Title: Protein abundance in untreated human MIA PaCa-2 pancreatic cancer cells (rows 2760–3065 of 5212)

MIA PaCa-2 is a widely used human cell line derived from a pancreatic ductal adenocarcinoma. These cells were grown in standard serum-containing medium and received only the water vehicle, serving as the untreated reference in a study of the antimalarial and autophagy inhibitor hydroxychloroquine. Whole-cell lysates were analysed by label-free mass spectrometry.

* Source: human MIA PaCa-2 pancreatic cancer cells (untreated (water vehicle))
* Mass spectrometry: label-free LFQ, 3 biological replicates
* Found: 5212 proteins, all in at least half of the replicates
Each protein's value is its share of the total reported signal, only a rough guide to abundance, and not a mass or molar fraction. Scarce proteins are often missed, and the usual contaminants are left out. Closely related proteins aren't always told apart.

Gene name	Protein	Share (ppm)	Detected in
APOBEC3C	DNA dC->dU-editing enzyme APOBEC-3C	47	3/3
UQCRB	Cytochrome b-c1 complex subunit 7	47	3/3
RNASEH2C	Ribonuclease H2 subunit C	47	3/3
ZNF512	Zinc finger protein 512	47	3/3
STK24	Serine/threonine-protein kinase 24	47	3/3
ENDOG	Endonuclease G, mitochondrial	47	3/3
BIRC5	Baculoviral IAP repeat-containing protein 5	47	2/3
CLIP1	CAP-Gly domain-containing linker protein 1	47	3/3
PRRC1	Protein PRRC1	47	3/3
SLC35B2	Adenosine 3'-phospho 5'-phosphosulfate transporter 1	47	3/3
VPS25	Vacuolar protein-sorting-associated protein 25	47	3/3
HIKESHI	Protein Hikeshi	47	3/3
TBC1D5	TBC1 domain family member 5	47	3/3
IPO8	Importin-8	47	3/3
DDX54	ATP-dependent RNA helicase DDX54	47	3/3
TNPO2	Transportin-2	47	3/3
TARS2	Threonine--tRNA ligase, mitochondrial	47	3/3
AURKB	Aurora kinase B	47	3/3
LSM14A	Protein LSM14 homolog A	47	3/3
CUL7	Cullin-7	47	3/3
MRPS28	Small ribosomal subunit protein bS1m	47	3/3
NF2	Merlin	47	3/3
SPAG7	Sperm-associated antigen 7	47	3/3
LRBA	Lipopolysaccharide-responsive and beige-like anchor protein	47	3/3
PLK1	Serine/threonine-protein kinase PLK1	47	3/3
TRAFD1	TRAF-type zinc finger domain-containing protein 1	47	3/3
GSK3B	Glycogen synthase kinase-3 beta	46	3/3
STX7	Syntaxin-7	46	3/3
MAP4K4	Mitogen-activated protein kinase kinase kinase kinase 4	46	3/3
KIF2C	Kinesin-like protein KIF2C	46	3/3
ASDURF	ASNSD1 upstream open reading frame protein	46	3/3
RIPK1	Receptor-interacting serine/threonine-protein kinase 1	46	3/3
TBC1D10B	TBC1 domain family member 10B	46	3/3
TOM1	Target of Myb1 membrane trafficking protein	46	3/3
GEMIN6	Gem-associated protein 6	46	3/3
LANCL2	LanC-like protein 2	46	3/3
POP7	Ribonuclease P protein subunit p20	46	3/3
VPS26B	Vacuolar protein sorting-associated protein 26B	46	3/3
RAB5B	Ras-related protein Rab-5B	46	3/3
SUGP2	SURP and G-patch domain-containing protein 2	46	3/3
AAMDC	Mth938 domain-containing protein	46	3/3
ANK1	Ankyrin-1	46	3/3
MRPS35	Small ribosomal subunit protein mS35	46	3/3
REXO4	RNA exonuclease 4	46	3/3
ZFP91	E3 ubiquitin-protein ligase ZFP91	46	3/3
DHODH	Dihydroorotate dehydrogenase (quinone), mitochondrial	46	3/3
PDRG1	p53 and DNA damage-regulated protein 1	46	3/3
PPP4R3A	Serine/threonine-protein phosphatase 4 regulatory subunit 3A	46	3/3
COQ8A	Atypical kinase COQ8A, mitochondrial	46	3/3
EXOC8	Exocyst complex component 8	46	3/3
THUMPD3	tRNA (guanine(6)-N(2))-methyltransferase THUMP3	46	3/3
ATP6V1C1	V-type proton ATPase subunit C 1	46	3/3
CD46	Membrane cofactor protein	46	3/3
PAF1	RNA polymerase II-associated factor 1 homolog	46	3/3
POLD2	DNA polymerase delta subunit 2	46	3/3
LAMTOR3	Ragulator complex protein LAMTOR3	46	3/3
ARRDC1	Arrestin domain-containing protein 1	46	3/3
TFAP2A	Transcription factor AP-2-alpha	46	3/3
LGMN	Legumain	46	3/3
SBNO1	Protein strawberry notch homolog 1	45	3/3
FTSJ1	tRNA (cytidine(32)/guanosine(34)-2'-O)-methyltransferase	45	3/3
MRPL44	Large ribosomal subunit protein mL44	45	3/3
BOD1	Biorientation of chromosomes in cell division protein 1	45	3/3
MRPL1	Large ribosomal subunit protein uL1m	45	3/3
LSM14B	Protein LSM14 homolog B	45	3/3
FN3K	Fructosamine-3-kinase	45	3/3
RIOX2	Ribosomal oxygenase 2	45	3/3
PKN2	Serine/threonine-protein kinase N2	45	3/3
ANAPC7	Anaphase-promoting complex subunit 7	45	3/3
PRMT3	Protein arginine N-methyltransferase 3	45	3/3
CLNS1A	Methylosome subunit pICln	45	3/3
NR2F1	COUP transcription factor 1	45	3/3
OTUD6B	Deubiquitinase OTUD6B	45	3/3
OSBPL9	Oxysterol-binding protein-related protein 9	45	3/3
WAPL	Wings apart-like protein homolog	45	3/3
ERCC6	DNA excision repair protein ERCC-6	45	3/3
CRYZL1	Quinone oxidoreductase-like protein 1	45	3/3
ATL2	Atlastin-2	45	3/3
GADD45GIP1	Large ribosomal subunit protein mL64	45	3/3
MCU	Calcium uniporter protein, mitochondrial	45	3/3
DHPS	Deoxyhypusine synthase	45	3/3
ZGPAT	Zinc finger CCCH-type with G patch domain-containing protein	45	2/3
BIRC6	Dual E2 ubiquitin-conjugating enzyme/E3 ubiquitin-protein ligase BIRC6	45	3/3
FBXO22	F-box only protein 22	45	3/3
MTOR	Serine/threonine-protein kinase mTOR	45	3/3
EPS15	Epidermal growth factor receptor substrate 15	45	3/3
SLC30A7	Zinc transporter 7	45	3/3
BAIAP2	BAR/IMD domain-containing adapter protein 2	45	3/3
GPHN	Gephyrin	45	3/3
THG1L	Probable tRNA(His) guanylyltransferase	45	3/3
USP15	Ubiquitin carboxyl-terminal hydrolase 15	45	3/3
ZNF428	Zinc finger protein 428	45	3/3
MAP7D3	MAP7 domain-containing protein 3	45	3/3
CRNKL1	Crooked neck-like protein 1	45	3/3
POLR2C	DNA-directed RNA polymerase II subunit RPB3	45	3/3
LIG1	DNA ligase 1	45	3/3
GTF3C1	General transcription factor 3C polypeptide 1	45	3/3
ATAD1	Outer mitochondrial transmembrane helix translocase	45	3/3
ARAF	Serine/threonine-protein kinase A-Raf	45	3/3
NUP88	Nuclear pore complex protein Nup88	45	3/3
SYNE2	Nesprin-2	44	3/3
CWF19L2	CWF19-like protein 2	44	2/3
DPH5	Diphthine methyl ester synthase	44	3/3
NFKB1	Nuclear factor NF-kappa-B p105 subunit	44	3/3
PTP4A2	Protein tyrosine phosphatase type IVA 2	44	3/3
GTF2E1	General transcription factor IIE subunit 1	44	3/3
NHLRC2	NHL repeat-containing protein 2	44	3/3
VAMP7	Vesicle-associated membrane protein 7	44	3/3
MRPS2	Small ribosomal subunit protein uS2m	44	3/3
TRIP11	Thyroid receptor-interacting protein 11	44	3/3
LIMD1	LIM domain-containing protein 1	44	3/3
UNG	Uracil-DNA glycosylase	44	3/3
PPP1R10	Serine/threonine-protein phosphatase 1 regulatory subunit 10	44	3/3
NR2C2AP	Nuclear receptor 2C2-associated protein	44	3/3
FTO	Alpha-ketoglutarate-dependent dioxygenase FTO	44	3/3
SUN1	SUN domain-containing protein 1	44	3/3
ARHGAP12	Rho GTPase-activating protein 12	44	3/3
ARL2BP	ADP-ribosylation factor-like protein 2-binding protein	44	3/3
USP3	Ubiquitin carboxyl-terminal hydrolase 3	44	3/3
RAD21	Double-strand-break repair protein rad21 homolog	44	3/3
LIG3	DNA ligase 3	44	3/3
RB1	Retinoblastoma-associated protein	44	3/3
CMSS1	Protein CMSS1	44	3/3
SCRN1	Secernin-1	44	3/3
ASF1A	Histone chaperone ASF1A	44	3/3
THNSL1	Threonine synthase-like 1	44	3/3
EEFSEC	Selenocysteine-specific elongation factor	44	3/3
RABGAP1	Rab GTPase-activating protein 1	44	3/3
PUM2	Pumilio homolog 2	44	3/3
LNPEP	Leucyl-cystinyl aminopeptidase	44	3/3
WDR74	WD repeat-containing protein 74	44	3/3
SMPD4	Sphingomyelin phosphodiesterase 4	44	3/3
GRN	Progranulin	44	3/3
MRPL46	Large ribosomal subunit protein mL46	43	3/3
FAH	Fumarylacetoacetase	43	3/3
EIF2D	Eukaryotic translation initiation factor 2D	43	3/3
ERG28	Ergosterol biosynthetic protein 28 homolog	43	3/3
NDRG1	Protein NDRG1	43	3/3
TATDN1	Deoxyribonuclease TATDN1	43	3/3
POLR1B	DNA-directed RNA polymerase I subunit RPA2	43	3/3
EFL1	Elongation factor-like GTPase 1	43	3/3
SLC39A10	Zinc transporter ZIP10	43	3/3
TMEM97	Sigma intracellular receptor 2	43	3/3
YME1L1	ATP-dependent zinc metalloprotease YME1L1	43	3/3
SURF6	Surfeit locus protein 6	43	3/3
RPS6KB1	Ribosomal protein S6 kinase beta-1	43	3/3
SPC25	Kinetochore protein Spc25	43	3/3
APOOL	MICOS complex subunit MIC27	43	3/3
HIP1	Huntingtin-interacting protein 1	43	3/3
ARHGEF7	Rho guanine nucleotide exchange factor 7	43	3/3
PITHD1	PITH domain-containing protein 1	43	3/3
TERF2IP	Telomeric repeat-binding factor 2-interacting protein 1	43	3/3
CD151	CD151 antigen	43	3/3
USP24	Ubiquitin carboxyl-terminal hydrolase 24	43	3/3
TMEM41A	Transmembrane protein 41A	43	3/3
STX6	Syntaxin-6	43	3/3
DAXX	Death domain-associated protein 6	43	3/3
GID8	Glucose-induced degradation protein 8 homolog	43	3/3
SOAT1	Sterol O-acyltransferase 1	43	3/3
POGZ	Pogo transposable element with ZNF domain	43	3/3
BOLA3	BolA-like protein 3	43	3/3
PPM1A	Protein phosphatase 1A	43	3/3
MRM3	rRNA methyltransferase 3, mitochondrial	42	3/3
TP53BP1	TP53-binding protein 1	42	3/3
MTCH1	Mitochondrial carrier homolog 1	42	3/3
CCDC117	Coiled-coil domain-containing protein 117	42	3/3
PDE6D	Retinal rod rhodopsin-sensitive cGMP 3',5'-cyclic phosphodiesterase subunit delta	42	3/3
EPS15L1	Epidermal growth factor receptor substrate 15-like 1	42	3/3
MRPL17	Large ribosomal subunit protein bL17m	42	3/3
TMEM9	Proton-transporting V-type ATPase complex assembly regulator TMEM9	42	3/3
THOC5	THO complex subunit 5	42	3/3
LLGL1	Lethal(2) giant larvae protein homolog 1	42	3/3
MRPS18A	Large ribosomal subunit protein mL66	42	3/3
TTC4	Tetratricopeptide repeat protein 4	42	3/3
SLC35A4	SLC35A4 upstream open reading frame protein	42	3/3
DBR1	Lariat debranching enzyme	42	3/3
CMTR1	Cap-specific mRNA (nucleoside-2'-O-)-methyltransferase 1	42	3/3
FN3KRP	Ketosamine-3-kinase	42	3/3
CETN2	Centrin-2	42	3/3
TOMM6	Mitochondrial import receptor subunit TOM6 homolog	42	2/3
DIS3L2	DIS3-like exonuclease 2	42	3/3
SRPK2	SRSF protein kinase 2	42	3/3
PHKB	Phosphorylase b kinase regulatory subunit beta	42	3/3
XPNPEP3	Xaa-Pro aminopeptidase 3	42	3/3
BABAM1	BRISC and BRCA1-A complex member 1	42	3/3
GNPAT	Dihydroxyacetone phosphate acyltransferase	42	3/3
UTP25	U3 small nucleolar RNA-associated protein 25 homolog	42	3/3
RBM26	RNA-binding protein 26	42	3/3
GTF2B	Transcription initiation factor IIB	42	3/3
NDUFV2	NADH dehydrogenase [ubiquinone] flavoprotein 2, mitochondrial	42	3/3
AFDN	Afadin	42	3/3
IKBIP	Inhibitor of nuclear factor kappa-B kinase-interacting protein	42	3/3
USP22	Ubiquitin carboxyl-terminal hydrolase 22	42	3/3
MSRA	Mitochondrial peptide methionine sulfoxide reductase	42	3/3
DNAJC11	DnaJ homolog subfamily C member 11	42	3/3
PTCD3	Small ribosomal subunit protein mS39	42	3/3
FMNL2	Formin-like protein 2	42	3/3
YIPF5	Protein YIPF5	42	3/3
STK4	Serine/threonine-protein kinase 4	41	3/3
SELENOF	Selenoprotein F	41	3/3
TBCC	Tubulin-specific chaperone C	41	3/3
NAGK	N-acetyl-D-glucosamine kinase	41	3/3
DEGS1	Sphingolipid delta(4)-desaturase DES1	41	3/3
ALKBH5	RNA demethylase ALKBH5	41	3/3
NFKB2	Nuclear factor NF-kappa-B p100 subunit	41	3/3
VPS18	Vacuolar protein sorting-associated protein 18 homolog	41	3/3
CCZ1/CCZ1B	Vacuolar fusion protein CCZ1 homolog	41	3/3
PPAN	Suppressor of SWI4 1 homolog	41	3/3
CENPV	Centromere protein V	41	3/3
DDX10	Probable ATP-dependent RNA helicase DDX10	41	3/3
IKBKB	Inhibitor of nuclear factor kappa-B kinase subunit beta	41	3/3
GNL1	Guanine nucleotide-binding protein-like 1	41	3/3
CEP55	Centrosomal protein of 55 kDa	41	3/3
SCCPDH	Saccharopine dehydrogenase-like oxidoreductase	41	3/3
DBT	Lipoamide acyltransferase component of branched-chain alpha-keto acid dehydrogenase complex, mitochondrial	41	3/3
CDK5RAP3	CDK5 regulatory subunit-associated protein 3	41	3/3
WDR46	WD repeat-containing protein 46	41	3/3
MIA2	Melanoma inhibitory activity protein 2	41	3/3
GNG10	Guanine nucleotide-binding protein G(I)/G(S)/G(O) subunit gamma-10	41	3/3
MRPL18	Large ribosomal subunit protein uL18m	41	3/3
POLD1	DNA polymerase delta catalytic subunit	41	3/3
SCOC	Short coiled-coil protein	41	3/3
UQCRQ	Cytochrome b-c1 complex subunit 8	41	3/3
GPAT3	Glycerol-3-phosphate acyltransferase 3	41	3/3
UBR3	E3 ubiquitin-protein ligase UBR3	41	3/3
PSD3	PH and SEC7 domain-containing protein 3	41	3/3
KLF16	Krueppel-like factor 16	41	3/3
MRPS31	Small ribosomal subunit protein mS31	41	3/3
HSPA4L	Heat shock 70 kDa protein 4L	41	3/3
CDK9	Cyclin-dependent kinase 9	41	3/3
WDR44	WD repeat-containing protein 44	41	3/3
CCDC137	Coiled-coil domain-containing protein 137	41	3/3
RPP40	Ribonuclease P protein subunit p40	41	3/3
CD81	CD81 antigen	41	3/3
AHCTF1	Protein ELYS	41	3/3
SCARB1	Scavenger receptor class B member 1	41	3/3
GOLM1	Golgi membrane protein 1	41	3/3
DHRS7	Dehydrogenase/reductase SDR family member 7	41	3/3
TRIM16/TRIM16L	Tripartite motif-containing protein 16	41	3/3
SLC25A4	ADP/ATP translocase 1	41	3/3
MRPL21	Large ribosomal subunit protein bL21m	41	3/3
SLX9	Ribosome biogenesis protein SLX9 homolog	41	3/3
NACC1	Nucleus accumbens-associated protein 1	41	3/3
ACSL1	Long-chain-fatty-acid--CoA ligase 1	41	3/3
RIOK1	Serine/threonine-protein kinase RIO1	41	3/3
VMP1	Vacuole membrane protein 1	41	3/3
PRPF38A	Pre-mRNA-splicing factor 38A	40	3/3
RACGAP1	Rac GTPase-activating protein 1	40	3/3
EXOSC1	Exosome complex component CSL4	40	3/3
TOMM5	Mitochondrial import receptor subunit TOM5 homolog	40	3/3
NKRF	NF-kappa-B-repressing factor	40	3/3
SLBP	Histone RNA hairpin-binding protein	40	3/3
LPCAT3	Lysophospholipid acyltransferase 5	40	3/3
WDR6	tRNA (34-2'-O)-methyltransferase regulator WDR6	40	3/3
PRIM1	DNA primase small subunit	40	3/3
MACROD1	ADP-ribose glycohydrolase MACROD1	40	3/3
ANKRD50	Ankyrin repeat domain-containing protein 50	40	3/3
VPS53	Vacuolar protein sorting-associated protein 53 homolog	40	3/3
TTC27	Tetratricopeptide repeat protein 27	40	3/3
SACM1L	Phosphatidylinositol-3-phosphatase SAC1	40	3/3
ZNF579	Zinc finger protein 579	40	3/3
FLOT2	Flotillin-2	40	3/3
WDHD1	WD repeat and HMG-box DNA-binding protein 1	40	3/3
ABCF3	ATP-binding cassette sub-family F member 3	40	3/3
CAMK1	Calcium/calmodulin-dependent protein kinase type 1	40	3/3
MYO9B	Unconventional myosin-IXb	40	3/3
ARL4C	ADP-ribosylation factor-like protein 4C	40	3/3
SLC5A3	Sodium/myo-inositol cotransporter	40	3/3
MON2	Protein MON2 homolog	40	3/3
LTN1	E3 ubiquitin-protein ligase listerin	40	3/3
PRKAA1	5'-AMP-activated protein kinase catalytic subunit alpha-1	40	3/3
ARFIP2	Arfaptin-2	40	3/3
DCUN1D5	DCN1-like protein 5	40	3/3
GOLIM4	Golgi integral membrane protein 4	40	3/3
AP1G2	AP-1 complex subunit gamma-like 2	40	3/3
PTPMT1	Phosphatidylglycerophosphatase and protein-tyrosine phosphatase 1	40	3/3
NMT2	Glycylpeptide N-tetradecanoyltransferase 2	40	3/3
RGS10	Regulator of G-protein signaling 10	40	3/3
DLG1	Disks large homolog 1	40	3/3
TBK1	Serine/threonine-protein kinase TBK1	40	3/3
GATAD2B	Transcriptional repressor p66-beta	39	3/3
CCNH	Cyclin-H	39	3/3
SEC14L2	SEC14-like protein 2	39	3/3
ZFPL1	Zinc finger protein-like 1	39	3/3
UBL7	Ubiquitin-like protein 7	39	3/3
MAP1LC3B/MAP1LC3B2	Microtubule-associated protein 1 light chain 3 beta	39	3/3
RNF2	E3 ubiquitin-protein ligase RING2	39	3/3
TKFC	Triokinase/FMN cyclase	39	3/3
P3H3	Prolyl 3-hydroxylase 3	39	3/3
TMEM263	Transmembrane protein 263	39	3/3
GOLPH3L	Golgi phosphoprotein 3-like	39	3/3
C6orf120	UPF0669 protein C6orf120	39	3/3
ACTR10	Actin-related protein 10	39	3/3
UFL1	E3 UFM1-protein ligase 1	39	3/3
LAMTOR4	Ragulator complex protein LAMTOR4	39	3/3
ISOC2	Isochorismatase domain-containing protein 2	39	3/3
FAIM	Fas apoptotic inhibitory molecule 1	39	3/3
AAK1	AP2-associated protein kinase 1	39	3/3
FBXO7	F-box only protein 7	39	3/3
CHURC1	Protein Churchill	39	3/3
CLIP2	CAP-Gly domain-containing linker protein 2	39	3/3
ESF1	ESF1 homolog	39	3/3
CCDC22	Coiled-coil domain-containing protein 22	39	3/3
AKAP8L	A-kinase anchor protein 8-like	39	3/3
FKBP9	Peptidyl-prolyl cis-trans isomerase FKBP9	39	3/3
SAMD4B	Protein Smaug homolog 2	39	3/3